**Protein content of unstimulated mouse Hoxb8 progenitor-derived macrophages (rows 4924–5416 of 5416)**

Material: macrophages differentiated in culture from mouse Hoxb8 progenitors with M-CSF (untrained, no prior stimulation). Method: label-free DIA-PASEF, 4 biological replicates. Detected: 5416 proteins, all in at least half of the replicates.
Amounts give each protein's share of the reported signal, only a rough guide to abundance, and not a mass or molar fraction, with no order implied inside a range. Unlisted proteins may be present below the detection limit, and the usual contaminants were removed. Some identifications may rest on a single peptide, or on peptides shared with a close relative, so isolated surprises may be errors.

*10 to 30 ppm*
- Adat2
- Ankmy2
- Arhgap5
- Armc6
- Bola1
- Brd7
- Camsap2
- Ccnb1
- Cdt1
- COA4
- Coq3
- Epc1
- F13b
- Fgd6
- Fkbp1b
- Fn1
- Galt
- Habp4
- Ipo7
- Kat8
- Lsm5
- Mapk9
- Maskbp3
- Ndst2
- Nek6
- Nlrc4
- Pcyox1l
- Phka2
- Pias4
- Pigx
- Prim2
- Psen2
- Qrsl1
- Qsox2
- Relb
- Rin2
- Riox2
- Rnf135
- Rsrp1
- Rybp
- Slc25a16
- Smg9
- Taf5l
- Tmem109
- Ube2s
- Upf3b
- Uqcc3
- Usb1
- Vps54
- Wdr45
- Wdr47
- Znf318

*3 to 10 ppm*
- 4930430F08Rik
- Aamdc
- Abcc4
- Abhd11
- Abhd5
- Abl2
- Acad10
- Acbd6
- Acod1
- Actg1
- Adcy9
- Aff1
- Aff4
- Ahsa2
- Akap11
- Akap9
- Akt2
- Alg1
- Amacr
- Amn1
- Ap5s1
- Ap5z1
- Arl6
- Arl6ip4
- Armh3
- Armt1
- Arrdc1
- Asah2
- Atg10
- Atg2b
- Atp11c
- Atpaf2
- Atraid
- Atxn7
- AU041133
- Axin1
- Azi2
- Bahd1
- Bap1
- Baz2b
- Bbip1
- Bicra
- Braf
- Cabcoco1
- Calcoco1
- Cars2
- Casp4
- Cbx4
- Cbx8
- Ccdc126
- Ccdc167
- Ccdc9
- Ccny
- Cd38
- Cdc23
- Cdk2ap1
- Cds2
- Cep63
- Cfap36
- Chchd7
- Chd3
- Chuk
- Clec4e
- Clec5a
- Cnot7
- Cox19
- Csf2rb
- Csnk1g2
- Csta2
- Cstdc4
- Cutc
- Cyhr1
- Dcp2
- Dennd1b
- Dguok
- Dhrs13
- Dhx16
- Dnmbp
- Dpep2
- Dph3
- Dram2
- Dse
- Dsp
- Dtx2
- Dvl3
- E2f4
- Eapp
- Ebp
- Eef2kmt
- Ehd3
- Ehmt2
- Elmod2
- Enah
- Epg5
- Eppk1
- Epsti1
- F10
- Fam111a
- Fap
- Fbxo22
- Fbxo30
- Fbxw11
- Fchsd2
- Fdft1
- Fer
- Fig4
- Flrt2
- Fmn1
- Folr2
- Frmd4b
- Fry
- Fut11
- Fv4
- Fxyd5
- Gab1
- Galnt4
- Gatb
- Gbp4
- Gbp6
- Gemin8
- Gm4951
- Gnb4
- Gpr19
- Grap
- Gsk3a
- Gskip
- Gstm4
- Gtpbp3
- Gxylt1
- Haus1
- Haus5
- Haus8
- Hcfc2
- Helz2
- Hm13
- Icmt
- Idnk
- Ifi203
- Ifit3
- Il10rb
- Il18
- Inpp5b
- Ints10
- Ints11
- Iqch
- Irf9
- Itgam
- Itpr1
- Jagn1
- Jak2
- Kat5
- Kctd10
- Kctd21
- Kdm6a
- Kif20a
- Kif2c
- Kif4
- Klf3
- Kmt5a
- Lect2
- Leng8
- Lipe
- Lipt1
- Lrrc41
- Lrrc8c
- Lyrm2
- Mafk
- Man1b1
- Map3k5
- Map4k5
- Marchf6
- Marf1
- Matn4
- Maz
- Mbnl1
- Mbnl2
- Mcm9
- Mdfic
- Mea1
- Med30
- Med7
- Mef2a
- Mef2d
- Mepce
- Mettl2
- Mettl25
- Mga
- Mideas
- Mkln1
- Mllt10
- Mlst8
- Mmaa
- Mphosph6
- Mpp7
- Mprip
- Mrgbp
- Msto1
- Mtf2
- Mthfr
- Mtmr14
- Mto1
- Mtr
- Mtrf1l
- Myadm
- Nab1
- Nbr1
- Ncapd3
- Ndc1
- Ndst1
- Ndufaf1
- Ndufb8
- Nebl
- Nectin2
- Ngdn
- Nme7
- Nrcam
- Nrxn3
- Oxnad1
- Pars2
- Pcgf5
- Pcif1
- Pdlim4
- Phactr4
- Phf13
- Phf2
- Phf23
- Phyh
- Phykpl
- Pign
- Pik3ca
- Pik3cb
- Pkn2
- Plagl2
- Pld1
- Plekhg1
- Plscr3
- Polr1g
- Polr3a
- Ppat
- Pptc7
- Prpf39
- Prrc2b
- Prxl2a
- Ptpro
- Pyroxd2
- R3hdm2
- Rab23
- Rab5if
- Rabepk
- Ralgapb
- Rbl2
- Rbm43
- Rdh10
- Resf1
- Rhoq
- Rin3
- Ring1
- Rmdn2
- Rnaseh2c
- Rnf25
- Rpp40
- Ryk
- Saal1
- Scamp2
- Scaper
- Scarb1
- Selenos
- Sema4a
- Senp7
- Sephs2
- Setdb2
- Sh3tc1
- Shkbp1
- Sipa1l3
- Slc11a1
- Slc26a2
- Slc26a6
- Slc2a8
- Slc31a1
- Slc33a1
- Slc35f6
- Slc4a2
- Slc66a3
- Slc6a8
- Slfn9
- Smc5
- Smg7
- Smim11a
- Smim20
- Smim4
- Smim8
- Smpd2
- Snx25
- Socs6
- Sos1
- Specc1l
- Sppl2b
- Spred1
- Ssh1
- St3gal1
- Stfa1
- Stk11
- Sts
- Sytl2
- Tacc3
- Taok2
- Tapbpl
- Tfcp2
- Tgfbr2
- Thnsl1
- Tm2d2
- Tm7sf3
- Tmem131
- Tmem135
- Tmem260
- Tmem62
- Tmub2
- Tnfaip3
- Tnfrsf23
- Tnfrsf26
- Tnip2
- Tnrc6a
- Tomm5
- Top3b
- Tp53bp1
- Trabd
- Traf3
- Traf7
- Trappc2
- Trim12c
- Trim26
- Trim30a
- Trim34a
- Trmt1
- Trpm7
- Trps1
- Tsen34
- Ttc13
- Tti2
- Tyk2
- Tyms
- Tyrobp
- U2af1l4
- Uaca
- Ubald1
- Ube3c
- Ubl7
- Ubxn7
- Upp1
- Uqcr10
- Urb1
- Utp25
- Vav2
- Vegfa
- Vkorc1
- Vps13a
- Wdr13
- Wdr53
- Wdr83
- Wwox
- Xpo5
- Yipf6
- Yrdc
- Zadh2
- Zbp1
- Zdhhc7
- Zfp62
- Zfp869
- Zmiz1
- Zmynd11
- Znf516
- Znf687
- Znf800
- Zwilch

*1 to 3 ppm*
- Alg11
- Apobec3
- Bco1
- Ccdc154
- Ccdc97
- Cdca7l
- Cep57
- Chd1l
- Clk3
- Cst7
- Ctnnb1
- Dhdds
- Disc1
- Dnajc16
- Dym
- Engase
- Enpp4
- Filip1l
- Frmd4a
- Gch1
- Glrx2
- Gm5431
- Itgal
- Kcmf1
- Kdm1b
- Madd
- Map1lc3b
- Me1
- Mllt3
- Mlx
- Mms22l
- Morc2a
- Mtus1
- Nin
- Oasl2
- Pafah2
- Pals2
- Pcid2
- Peli1
- Pgap2
- Phf11
- Plekha1
- Prl7c1
- Ptprt
- Rnf130
- Rnf139
- Rras2
- Rubcn
- Sh2b2
- Siglec12
- Sik3
- Slc25a44
- Slc8a1
- Tcf20
- Tenm1
- Tfpi
- Tlk2
- Tlr9
- Tma16
- Tmem205
- Usp18
- Wnk3
- Zfx
- Zfyve19
- Znf148

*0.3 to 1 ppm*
- Ak7
- Pithd1